== A8K7F7 (cDNA FLJ76913, highly similar to Homo sapiens F-box protein 7 (FBXO7), mRNA) in Homo sapiens ==

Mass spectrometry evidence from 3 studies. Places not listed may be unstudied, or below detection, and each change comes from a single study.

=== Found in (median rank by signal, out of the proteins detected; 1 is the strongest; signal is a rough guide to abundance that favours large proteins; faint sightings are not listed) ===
blood platelets	no. 1600 of 4100 (1 study)
gingival fibroblasts (Homo sapiens with Human alphaherpesvirus 1)	no. 2800 of 5200 (1 study)
AML cells	no. 3400 of 5700 (1 study)